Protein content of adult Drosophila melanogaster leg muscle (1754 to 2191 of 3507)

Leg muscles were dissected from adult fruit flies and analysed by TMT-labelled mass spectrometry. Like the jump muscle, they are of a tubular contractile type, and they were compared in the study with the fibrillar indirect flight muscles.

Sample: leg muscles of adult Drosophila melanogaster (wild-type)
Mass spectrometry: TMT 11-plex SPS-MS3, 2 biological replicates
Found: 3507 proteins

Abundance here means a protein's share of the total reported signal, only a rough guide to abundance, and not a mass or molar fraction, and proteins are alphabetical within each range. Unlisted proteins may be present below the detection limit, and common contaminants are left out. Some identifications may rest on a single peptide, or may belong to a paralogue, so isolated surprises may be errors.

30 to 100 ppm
Gene	Accession	Protein name
18w	Q7JPR9	Tlr protein
A0A1B2AJ76	A0A1B2AJ76	GEO08422p1
A0A1B2AJC2	A0A1B2AJC2	Small nuclear ribonucleoprotein Sm D2
A0A1B2AJF9	A0A1B2AJF9	Small nuclear ribonucleoprotein G
A0A1B2AJY7	A0A1B2AJY7	Small nuclear ribonucleoprotein E
A0A1B2AKL6	A0A1B2AKL6	GEO09042p1
A0A1B2AKZ2	A0A1B2AKZ2	GEO08163p1
A0JQ38	A0JQ38	IP02459p
Ago2	A0A1B1LJI2	Argonaute-2
AIMP2	Q8T060	AaRS-interacting multifunctional protein 2, isoform B
alc	A1Z7Q8	Alicorn, isoform A
alien	M9PFB5	Alien, isoform D
alph	Q9VAK1	Alphabet, isoform A
alpha-Est1	Q24194	Alpha-esterase
anon-EST:Posey268	Q9W5T4	RE33981p
antr	Q4V3Y4	Antares, isoform A
Aos1	Q9VG70	Smt3 activating enzyme 1
Apc	Q9VAS9	APC-like, isoform A
ArfGAP3	Q9VNS2	ADP-ribosylation factor GTPase activating protein 3, isoform A
ari-1	A4V4Q7	RBR-type E3 ubiquitin transferase
Arpc5	Q9VQD8	Actin-related protein 2/3 complex subunit 5
Asx	A0A0B4KFN1	Additional sex combs, isoform D
Atg18a	M9PER1	Autophagy-related 18a, isoform E
Atg3	Q9VVS6	Autophagy-related protein 3
Atx2	A0A0B4LH64	Ataxin-2, isoform D
B5RJ55	B5RJ55	FI07333p
barc	Q7K204	Barricade, isoform A
BcDNA:GH10120	X2JFT8	Uncharacterized protein, isoform C
BcDNA:RH03087	Q8SXQ5	Glutaredoxin
BcDNA:RH69723	Q9VW66	Uncharacterized protein, isoform A
Bet3	Q9VSY8	Trafficking protein particle complex subunit
Bin1	A0A126GUU7	Histone deacetylase complex subunit SAP18
BomT2	A1ZB62	Bomanin Tailed 2
bsk	E1JHD6	Mitogen-activated protein kinase
btz	Q9VB04	Barentsz, isoform A
CaMKI	Q7JMV3	Calcium/calmodulin dependent protein kinase I
Ccdc6	Q9VVC8	LD23434p
CD98hc	Q8SYR7	alpha-glucosidase
Cdep	A8JQT5	Chondrocyte-derived ezrin-like domain containing protein, isoform G
cer	A1ZBK7	Crammer
CG10359	Q95S38	GM10015p
CG10399	Q4V3J3	IP10508p
CG10881-RA	F3YDD7	Eukaryotic translation initiation factor 3 subunit G
CG11030	Q8IGY8	RE04093p
CG11074	Q961R3	GH09884p
CG11841-RA	B3DNL2	IP21814p
CG12156	F6J915	CG12156
CG12170	Q8IGI4	RH10820p
CG12288	Q8MSG1	GM13065p
CG13026	Q0IGZ1	IP05440p
CG13364-RA	C6TP35	RH21460p
CG14439-RA	C3KGN5	MIP04709p
CG14762-RA	E1NZE3	RT10125p
CG14903	Q4V688	IP05629p
CG15003	Q4V606	IP11796p
CG15007	Q4V4U0	IP04416p
CG15287	X2J9U5	Non-lysosomal glucosylceramidase
CG15653	Q4V5K3	IP07052p
CG15654	Q9W2L7	Uncharacterized protein, isoform D
CG15717	C0MLD8	CG15717-PA
CG16826	Q8MR56	GH18178p
CG17109-RA	B7FNK6	FI09240p
CG17726-RA	B5RJL4	Protein arginine methyltransferase NDUFAF7
CG18238	Q6NL44	GH28815p
CG2269	Q86NV0	GH01001p
CG2663	Q7JRE6	RE58223p
CG30493-RB	B5RJR6	Ubiquinone biosynthesis protein
CG31713	Q4V6I8	IP04585p
CG31959	M9PBX6	Uncharacterized protein, isoform H
CG32174-RC	E3CTI1	Ubiquinone biosynthesis protein COQ4 homolog, mitochondrial
CG32686-RB	C6TPB1	AT16096p
CG32950	Q9VBC1	Uncharacterized protein, isoform A
CG33085	Q86BM0	Uncharacterized protein, isoform A
CG34035	Q2PDQ6	Seminal fluid protein
CG34242-RA	A1A6X2	IP16893p
CG3869	F6JB17	CG3869
CG40451-RA	E8NH43	MIP28909p
CG4098	Q8MQV8	SD14666p
CG42236-RD	C4IY22	RH09117p
CG4725	Q4V549	IP13828p
CG4957-RA	H0RNF4	FI16717p1
CG5515	Q95RT3	LD12396p
CG6044	Q8IGD8	RH44966p
CG6163-RA	B3DN79	SD11096p
CG6367	F6J877	CG6367
CG6662	D1KS75	Glutathione S-transferase omega class
CG7484	A0APL6	CG7484 protein
CG8021-RA	B3DNE9	IP20449p
CG8600	E1JIE5	Wurmchen 1, isoform B
CG9257-RA	T1W1L4	FI23935p1
CG9330	Q8SWU2	ATP-binding cassette sub-family F member 3
CG9515-RA	D0Z741	FI12865p
CG9645	Q8SY93	RH19136p
CG9865(uORF1)	B7YZN8	GH02741p1
CG9893	A0AQB0	CG9893 protein
CheA87a	Q9VFW3	Chemosensory protein A 87a
CheB42a	Q8T0X9	Putative pheromone response factor
Cht6	M9NDS9	Chitinase 6, isoform C
CK01296	Q9VL69	Translocon-associated protein subunit gamma
CkIIalpha-i3	Q8IRI7	CKII-alpha subunit interactor-3, isoform B
clumsy	Q0E8N6	Clumsy, isoform B
cni	M9PDJ6	Cornichon, isoform C
COI	A0A023UIB9	Cytochrome c oxidase subunit 1
Coq3	Q95R84	SD02225p
Coq5	X2JES4	2-methoxy-6-polyprenyl-1,4-benzoquinol methylase, mitochondrial
Coq7	Q9W3W4	5-demethoxyubiquinone hydroxylase, mitochondrial
COX7B	Q9VVG5	RH19679p
Cp7Fb	Q9W3E8	Chorion protein b at 7F, isoform A
Csk	Q8INJ8	Tyrosine-protein kinase
CT10168	Q9VR44	GH05102p
CT19169	Q961R9	GH09241p
CT28709	Q8SY73	GEO08354p1
CT39634	Q7KUK9	Uncharacterized protein, isoform B
cu	A8JQX3	Nocturnin
dah	C5I796	Discontinuous actin hexagon
dally	Q53XG2	Division abnormally delayed, isoform B
Dap160	M9PBF6	Dynamin associated protein 160, isoform G
dare-RA	C4IY01	NADPH:adrenodoxin oxidoreductase, mitochondrial
DCTN4-p62	Q7K130	Dynactin 4, p62 subunit
Dhc62B	Q7KVA7	Dynein heavy chain at 62B
DIGF-4	Q9VZ25	Uncharacterized protein, isoform A
Dmac2	Q9VPC1	Distal membrane arm assembly component 2
Dmel\CG10433	Q9W2F6	RE36793p
Dmel\CG10565	Q9VP77	LD23875p
Dmel\CG10731	A1ZAA9	Uncharacterized protein, isoform B
Dmel\CG10911	Q7JW48	RE12410p
Dmel\CG11141	E2QC72	Uncharacterized protein, isoform B
Dmel\CG11147	Q9VMM9	RH61964p
Dmel\CG11444	Q9W4J4	GM14292p
Dmel\CG11951	Q9VAM2	Aminopeptidase
Dmel\CG12096	X2JBJ9	26S proteasome non-ATPase regulatory subunit 5
Dmel\CG12321	Q9VEC2	Proteasome assembly chaperone 2
Dmel\CG12576	Q8IQ25	Uncharacterized protein, isoform B
Dmel\CG12811	Q9VH37	IP06524p
Dmel\CG13018	Q4V429	Cytochrome c oxidase assembly factor 5
Dmel\CG1309	Q9VZF1	GH07444p
Dmel\CG13144	Q9VKU4	IP09348p
Dmel\CG13369	O77425	Ribokinase
Dmel\CG13954	A1Z7U1	Uncharacterized protein, isoform C
Dmel\CG14130	Q9VTP1	IP06473p
Dmel\CG14259	Q9VB79	IP09473p
Dmel\CG14434	X2JAQ5	Uncharacterized protein, isoform C
Dmel\CG14502	Q7K174	LD04457p
Dmel\CG1513	A0A0B4KEI3	Oxysterol-binding protein
Dmel\CG15203	Q9VZ37	Uncharacterized protein, isoform A
Dmel\CG1572	Q9VYX8	LD04844p
Dmel\CG15908	Q4QPU3	Synaptic plasticity regulator PANTS
Dmel\CG1636	Q9W3G7	LD42063p
Dmel\CG16713	Q9VQT7	RH15675p
Dmel\CG1695	Q8IQ31	Small G protein signaling modulator 2
Dmel\CG17027	Q9VUW4	Inositol-1-monophosphatase
Dmel\CG17687	Q9VU57	Cilia- and flagella-associated protein 43
Dmel\CG17734	A0A0B4K6E6	Uncharacterized protein, isoform C
Dmel\CG17883	Q9W5H8	RE60063p
Dmel\CG17928	Q9VJI1	Cytochrome b5-related protein
Dmel\CG17931	A0A0B4KH85	Uncharacterized protein, isoform C
Dmel\CG17996	Q9VJJ1	COX assembly mitochondrial protein
Dmel\CG1824	Q9VYL5	Mitochondrial potassium channel ATP-binding subunit
Dmel\CG18661	M9MRG1	Uncharacterized protein, isoform B
Dmel\CG1983	Q9VA97	Pyridoxal phosphate homeostasis protein
Dmel\CG2076	Q9VZ34	RH72958p
Dmel\CG2246	Q7KRU0	Uncharacterized protein, isoform C
Dmel\CG2861	M9PDT1	Uncharacterized protein, isoform E
Dmel\CG32069	Q9VTE1	Immediate early response 3-interacting protein 1
Dmel\CG32638	Q8IR72	FI19011p1
Dmel\CG33978	Q2PDM3	Uncharacterized protein, isoform C
Dmel\CG34120	Q0KHQ2	Lipid droplet defective, isoform C
Dmel\CG34215	A8DY49	GEO11311p1
Dmel\CG34325	Q9VXC1	MIP06432p1
Dmel\CG3513	Q9VQT6	IP03784p
Dmel\CG42380	B7YZN4	GH02741p3
Dmel\CG43800	M9PF07	Uncharacterized protein, isoform A
Dmel\CG4563	Q9W171	RE01528p
Dmel\CG4612	Q9W158	LD36772p
Dmel\CG4646	A0A0B4LF92	Uncharacterized protein, isoform B
Dmel\CG4658	Q9VL57	RE10231p
Dmel\CG4872	Q8SY58	Ketimine reductase mu-crystallin
Dmel\CG5188	Q9VKV9	Methionine aminopeptidase
Dmel\CG5446	M9PBA6	Heat shock factor-binding protein 1
Dmel\CG5618	M9PG67	Uncharacterized protein, isoform D
Dmel\CG5758	Q0E8P5	FI05614p
Dmel\CG5989	Q9VSM4	GH26459p
Dmel\CG6000	Q9VCD9	Uncharacterized protein, isoform C
Dmel\CG6178	Q9VCC6	Luciferin 4-monooxygenase
Dmel\CG6195	Q9VDV2	AT06125p
Dmel\CG6465	Q9I7K3	N-acyl-aliphatic-L-amino acid amidohydrolase
Dmel\CG6479	Q9VVF4	FI08815p
Dmel\CG6761	M9PEY8	Uncharacterized protein, isoform B
Dmel\CG6908	A0A0B4KG94	Uncharacterized protein, isoform B
Dmel\CG7203	Q9VLX9	Uncharacterized protein, isoform B
Dmel\CG8199	Q9VHB8	2-oxoisovalerate dehydrogenase subunit alpha
Dmel\CG8323	Q7JZE8	RE38146p
Dmel\CG9498	Q9VMF0	FI04444p
Dmel\CG9953	Q9VS02	Serine protease K12H4.7
DmP29	Q9W0X3	LD24657p
DnaJ-H	Q9VK35	DnaJ homolog, isoform A
DNaseII	Q9VED8	Deoxyribonuclease II
Dref	Q94883	DNA replication-related element factor, isoform A
Dsor1	X2JAZ3	Downstream of raf1, isoform B
E5KZ94	E5KZ94	AGO2
Efr	A4V408	ER GDP-fucose transporter, isoform B
EG:63B12.11	O97419	EG:63B12.11 protein
Ehbp1	Q8MR93	SD05215p
eIF2B-delta	Q494L6	Translation initiation factor eIF2B subunit delta
eIF2Bgamma	Q9GQ88	Eukaryotic initiation factor eIF2B gamma subunit
eIF3d1	Q8MRJ8	Eukaryotic translation initiation factor 3 subunit p66
eIF5B-RB	R4TCQ6	Eukaryotic translation initiation factor 5B
Eip71CD	Q6NLA4	peptide-methionine (S)-S-oxide reductase
elm	Q7K107	LD19356p
ems	Q5BIB4	RE15812p
EndoG	Q7JXB9	Endonuclease G
Fatp2	Q7KVJ6	long-chain-fatty-acid--CoA ligase
Fdx1	M9MRX8	Ferredoxin 1, isoform B
FER	A0A0B4KFK7	Tyrosine-protein kinase
fne	Q9VYI0	Found in neurons, isoform A
FNTB	Q9VEV7	Protein farnesyltransferase subunit beta
Fur2	E1JJL4	Furin 2, isoform I
galectin	Q9VPI6	Galectin
Galk	Q95U34	GH11113p
galla-1	A0A0B4LG04	Galla-1, isoform B
Gfat1	Q9Y093	Glucosamine--fructose-6-phosphate aminotransferase
gh18008	Q7JRN6	GH06388p
Gmer-RA	B6IDX2	GDP-L-fucose synthase
Golgin104	Q9VV40	Golgin 104
GstD2-RA	H0RN92	FI16812p1
ham	M9PBD2	Hamlet, isoform B
HDC05603	Q6IGR5	HDC05603
HDC06741	Q6IGB7	HDC06741
HDC09502	Q6ILF8	HDC09502
HDC12052	Q6IKM8	HDC12052
HDC14877	Q6IJI0	HDC14877
HDC16224	Q6IJ06	HDC16224
Hexo1	Q0E8H9	Beta-hexosaminidase
Hip1	Q86BS5	Huntingtin interacting protein 1, isoform B
Hmgs	Q7K4Q9	3-hydroxy-3-methylglutaryl coenzyme A synthase
Hmt-1	Q9VF20	Heavy metal tolerance factor 1
Hrd3	Q9V415	HMG-coA reductase degradation 3, isoform A
Hsepi	A1Z6M8	Heparan sulfate C5-epimerase, isoform A
HtrA2	A0A0B4KG52	HTRA2-related serine protease, isoform B
hzg	M9PFN0	Phosphatase Herzog
I-2	Q9V3C7	Inhibitor-2
Ir60e	Q9W155	Ionotropic receptor 60e
Irc	Q9VEP8	GH11385p
jagn	E2QD00	Jagunal, isoform B
jar	A0A0B4KGX1	Jaguar, isoform L
Kap-alpha1	O76521	Importin subunit alpha
key-RA	B6IDS7	FI08812p
KFase	X2J8X6	Kynurenine formamidase
knon	Q8MSH2	GH25986p
l(2)09851	Q8SYL1	Lethal (2) 09851, isoform A
l(2)37Bb	Q9VJ10	FAD-dependent oxidoreductase domain-containing protein 1 homolog
l(2)gd1	M9NEZ0	Lethal (2) giant discs 1, isoform B
l(2)k04810	Q7JYZ0	lysozyme
l(3)87Df	Q9VG00	Cytochrome c oxidase assembly protein COX20, mitochondrial
lectin-28C	Q9VLW1	Lectin type C
lincRNA.840	A0A0B4K709	Uncharacterized protein, isoform E
LP06294.5prime	Q9W3W9	LP17136p
lqfR	Q9NH51	Epsin-like protein
Lsd-1-RA	I0B1Q0	FI19802p1
mahe	Q9W3M7	RNA helicase
MAPk-Ak2	A4V402	non-specific serine/threonine protein kinase
Mccc1	Q8I0S9	Methylcrotonoyl-CoA carboxylase 1, isoform B
MED14-RA	T2FF99	FI21210p1
mh	Q9VXU6	Maternal haploid
Mia40	Q9VAA6	GEO12235p1
MICU3	Q86PE4	RH09265p
mira	Q8IN63	LD02989p
Mms19	Q95U54	MMS19 nucleotide excision repair protein
Mob2-RA	B9EQV6	MOB kinase activator-like 2
mop	Q9VUH6	Myopic
mrj	A8DYF7	Mrj, isoform E
mRpL14	Q9W4Z2	EG:BACH48C10.6 protein
mRpL15	Q8T9L3	Large ribosomal subunit protein uL15m
mRpL2	Q9VTF8	Mitochondrial ribosomal protein L2
mRpL27-RA	B5RJ05	FI06434p
mRpL39-RA	G2J631	Large ribosomal subunit protein mL39
mRpL43	Q9W1L1	Mitochondrial ribosomal protein L43
mRpL47	Q8T3V6	Large ribosomal subunit protein uL29m
mRpL53	A1Z9J6	Mitochondrial ribosomal protein L53
mRpS11	Q9VEN6	Mitochondrial ribosomal protein S11
mRpS17	Q9W199	GEO07594p1
mRpS18B	Q9VIN9	Small ribosomal subunit protein mS40
mRpS28	Q8SX15	RH13070p
mRRF1	Q9VSW4	Ribosome-recycling factor, mitochondrial
msps	A0A0B4K700	Mini spindles, isoform D
msta-RA	B5RJI3	IP12582p
mtd	Q8IPN8	Oxidation resistance protein 1
mts	X2JDI1	Serine/threonine-protein phosphatase
mud	Q1KN24	Mushroom body defect protein
Mvd	Q9VXQ3	Diphosphomevalonate decarboxylase
myo	Q9V4F4	LD29161p
Nab2	Q9V3H9	Zinc finger CCCH domain-containing protein 14
ND-51L1	A1ZAW7	NADH dehydrogenase (Ubiquinone) 51 kDa subunit-like 1
Nedd4	B7Z068	Nedd4, isoform H
NLaz	Q9NAZ4	Neural Lazarillo
nop5	Q9VM69	Nucleolar protein 58
Npc2b	Q9VFN7	GEO07678p1
Nt5a	X2JCB6	5'-nucleotidase domain-containing protein 1
Ntf-2	Q9VRD6	NTF2-related export protein
nuf-RB	D3DML9	MIP16041p
Nup133	A1YK79	Nup133
Obp51a	Q7KE33	Odorant binding protein c
or63a	D7F8H4	Odorant receptor 63a
ORF3	Q5BN19	RNA-dependent DNA polymerase
OXA1L	Q9Y171	BcDNA.GH02220
p24-1	Q9VYT6	P24-related-1, isoform A
p24-2	Q86BA5	LP01981p
Pcmt-RA	E8NH54	protein-L-isoaspartate(D-aspartate) O-methyltransferase
Pdp	Q9W3Q1	GM14286p
Pfdn4	Q8MRY9	Prefoldin subunit 4
PIG-L	Q7KSB6	N-acetylglucosaminyl-phosphatidylinositol de-N-acetylase
pins	Q9NFR7	Rapsynoid
Plap	Q9GUB1	Phospholipase A2 activating protein homolog
Plp	M9PCJ5	Pericentrin-like protein, isoform G
plx	A0A0B4KG76	Pollux, isoform F
Pmp70	M9PF96	Peroxisomal membrane protein 70 kDa, isoform C
pn	Q629J6	Prune
pns	Q8MQP7	Pinstripe, isoform C
pol	Q6J4U7	Pol protein
Polr2A	Q8SXM3	DNA-directed RNA polymerase II subunit RPB1
pot	Q9VYS2	GH09980p
PPP4R2r	M9PGT6	Protein phosphatase 4 regulatory subunit 2-related protein, isoform D
primo-1-RB	D2NUJ1	Low molecular weight phosphotyrosine protein phosphatase
Prip	Q95TS2	LD27313p
PRL-1	O61722	PRL-1 phosphatase
Prp19	Q7KLW9	Pre-mRNA-processing factor 19
psidin-RA	U3Q053	Phagocyte signaling-impaired protein
Ptp61F-RA	D3DMI1	protein-tyrosine-phosphatase
Pvr	Q7KTI8	PDGF-and VEGF-receptor related, isoform E
Q0IGX7	Q0IGX7	IP13829p
Q29QH7	Q29QH7	IP03587p
Q29QN8	Q29QN8	IP09275p
Q29QZ8	Q29QZ8	IP16242p
Q4QPP7	Q4QPP7	AT18582p
Q4V5R6	Q4V5R6	IP06776p
Q5U1C9	Q5U1C9	RH39848p
Rae1	Q9W2E7	Protein Rae1
rept	M9PFN1	RuvB-like helicase
Rgk3	A0A076NAB7	Rad, Gem/Kir family member 3, isoform E
Rim2	M9ND06	Replication in mitochondria 2, isoform C
rngo	Q9VXF9	AT13091p
Rnp4F	A8JUY0	RNA-binding protein 4F, isoform D
Romo1	Q9VUM2	
row	A0A0B4KER0	Relative of woc, isoform C
RpL38	A0A0B4KED0	Large ribosomal subunit protein eL38
Sac1	M9MRM4	Sac1 phosphatase, isoform B
Sam-S	A4UZW2	S-adenosylmethionine synthase
Sara	Q960V6	Zinc finger FYVE domain-containing protein
SCCRO4	M9MRX5	Defective in cullin neddylation protein
Scot	Q8IGC8	RH54340p
scpr-C	Q8T3W8	Venom allergen-1
scramb2	Q9VZW1	Phospholipid scramblase
SelR	D3DMP0	Peptide-methionine (R)-S-oxide reductase
SelT	M9PCL4	Uncharacterized protein, isoform B
Septin1	Q540V5	Septin
Sf3b2	Q9VQK7	LD45152p
SH3PX1	Q9NCC3	Sorting nexin
Smp-30	D9HRW5	Smp-30 protein
SP1173	Q0E8H7	FI19426p1
SP55	Q9VFM0	GH19262p
Sp7	Q9V3Z2	Serine protease 7
SP96	Q9VEM6	Peptidase S1 domain-containing protein
spag	Q9V3E9	RNA polymerase II-associated protein 3
Spc105R-RA	B5RJI9	IP22012p
SpdS	Q86P04	RE01362p
Spn88Eb	Q9VFC1	CG6687 protein
SPoCk	M9PG15	Secretory pathway calcium atpase, isoform G
sra	A0A0B4LHI3	Sarah, isoform B
Sra-1-RA	U3PXB4	FI23909p1
Srp54	O61646	Splicing factor SRp54
Srp54k	Q8T3P8	Signal recognition particle 54 kDa protein
SsRbeta	Q9VUZ0	Translocon-associated protein subunit beta
Stt3A	Q9VRE0	Catalytic subunit 3A of the oligosaccharyltransferase complex, isoform A
STUB1	Q86DT6	Hsp70-interacting protein
Su(var)2-HP2	A1Z9S5	RE12383p
t	Q9W369	Beta-alanyl-dopamine/carcinine hydrolase
T3dh-RA	C0PV71	FI02885p
tafazzin-RC	C6SUZ0	Tafazzin family protein
tko	D3DMP8	Small ribosomal subunit protein uS12m
TM9SF4	Q9V3N6	Transmembrane 9 superfamily member
Tmem43	Q9VSB9	Transmembrane protein 43 homolog
Tob	A4V4L0	Tob, isoform E
Tom20	Q95RF6	LD34461p
Tom5	Q8IRD0	RH17559p
TORIP	Q9VW40	LD31235p
trsn	Q7JVK6	Translin
TSG101	Q9VVA7	Tumor suppressor protein 101
Tsp96F	Q9V3X2	Tetraspanin
Tspo	Q9VPR1	GH02075p
Ttc1	Q9VEV3	Tetratricopeptide repeat protein 1
Twdlbeta	A1Z8Q0	Tweedlebeta
twr	O97066	Signal peptidase complex catalytic subunit SEC11
U2af50	M9NH51	U2 snRNP auxiliary factor large subunit
UbcD6-RA	D6W4U4	MIP21565p
UbcE2M	M9PBW0	Ubiquitin conjugating enzyme E2M, isoform B
ufd2	Q9VK44	
Ufl1	A0A0B4K6K7	UFM1 specific ligase 1, isoform C
Ufm1	A0A0B4LFP4	Ubiquitin-fold modifier 1
Ugt317A1	Q9W228	RE07815p
unc79	Q06AJ1	DUNC79
Usp12-46	Q9VCT9	Ubiquitin carboxyl-terminal hydrolase 12/46 homolog
Vajk4	Q7K0W4	LD27203p
Vm32E	Q9VKI3	Vitelline membrane protein Vm32E
Wbp2	Q95SE8	GM01318p
yellow-d2	Q9W1R0	RH49821p
yellow-h	Q9V4C0	Dopaminechrome tautomerase
Yif1	Q8IGH0	Protein YIF1
Zaf1	Q8MRF5	AT11826p
Zmynd8	Q7KRS9	MYND-type zinc finger-containing chromatin reader Zmynd8
Zn72D	Q86BI3	Zinc-finger protein at 72D, isoform B

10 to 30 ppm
Symbol	Accession	Protein
A0A1B2AKB3	A0A1B2AKB3	GEO02477p1
Akt1	H1ZY64	Uncharacterized protein Akt1
arm	M9PGG4	Armadillo, isoform F
Axs-RB	Q2PDZ8	Anoctamin
BcDNA:GH08902	Q8SXC3	Aldose 1-epimerase
BcDNA:RH66629	Q9VBU4	Peptidyl-prolyl cis-trans isomerase
CG2640	Q9VI66	GH28833p
CG7656	Q6AWG5	GH23746p
CG8607	Q8SZ27	RE21901p
Cyp4e2	A0A0B4LFT2	Cytochrome P450-4e2, isoform B
Dmel\CG10175	A0A0B4LHM3	carboxylesterase
Dmel\CG2006	Q9VAL1	tRNA-uridine aminocarboxypropyltransferase 1
Dmel\CG5126	Q9VPY7	LD42035p
Dmel\CG6013	Q9VE08	GH10002p
Dmel\CG7414	B7Z098	Eukaryotic translation initiation factor 2A
Fpps	Q7KN61	Farnesyl pyrophosphate synthase
jim	Q8IG96	SD14927p
Lsd-2	Q0KHS6	Lipid storage droplet-2, isoform D
MED20	M9PCC3	Mediator of RNA polymerase II transcription subunit 20
Mipp2	Q9W438	Multiple inositol polyphosphate phosphatase 1
NHP2	M9PCI2	H/ACA snoRNP protein NHP2
NimB5	Q9VJU6	IP09831p
pHCl-1	M9PI70	pH-sensitive chloride channel 1, isoform N
ppk13	Q86LG9	Pickpocket 13
repo	Q24477	Reversed polarity
Rpe	Q95RV5	Ribulose-phosphate 3-epimerase
Rtn4ip1	Q8IPZ3	NAD(P)H oxidoreductase RTN4IP1, mitochondrial
tok	Q9VC47	Protein tolkin